ung (Uracil-DNA glycosylase) in Escherichia coli

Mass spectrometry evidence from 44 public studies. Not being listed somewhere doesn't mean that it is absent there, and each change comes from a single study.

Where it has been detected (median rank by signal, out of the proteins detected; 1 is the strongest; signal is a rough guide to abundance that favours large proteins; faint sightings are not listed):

- cultured cells (Escherichia coli with Eggerthella lenta)  #760 of 1300 (1 study)
- cultured cells  #1100 of 2000 (38 studies, middle half 860 to 1200)
- cultured cells (Escherichia coli with Escherichia virus T7)  #1400 of 2700 (1 study)
- cultured cells (Escherichia coli with Escherichia phage hildybeyeler)  #1400 of 2400 (1 study)
- biofilm  #1500 of 2400 (1 study)

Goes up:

- 45 min outgrowth vs stationary phase (0 min) — Escherichia coli K-12 cells growing in LB — 2.7x (n=2)
- 90 min outgrowth vs stationary phase (0 min) — Escherichia coli K-12 cells growing in LB — 2.2x (n=2)
- 20S particles vs 30S particles, both in rneΔMTS strain — 20S particles from sucrose gradients of Escherichia coli K-12 cells vs 30S ribosomal particles from sucrose gradients of Escherichia coli K-12 cells — 7.9x (n=3)
- early stationary phase vs exponential phase — OOPS interphase (protein-RNA adducts) from UV-cross-linked Escherichia coli K-12 DH5α cells grown in M9LB medium — 1.4x (n=3)
- EPEC-1 infection (2 h) vs uninfected — human SNU-C5 colorectal cancer cells — 12x (n=2)
- EPEC-2 infection (2 h) vs uninfected — human SNU-C5 colorectal cancer cells — 11x (n=2)
- EPEC-1 TirAA infection (2 h) vs uninfected — human SNU-C5 colorectal cancer cells — 16x (n=2)

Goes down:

- nitroxoline-resistant mutant M10 vs wild type — Escherichia coli ATCC 25922 grown to early stationary phase in Mueller-Hinton broth — 1.7x (n=4)
- corramycin (0.125x MIC) vs DMSO — Escherichia coli ATCC 25922 cells grown in LB to early stationary phase — 1.5x (n=4)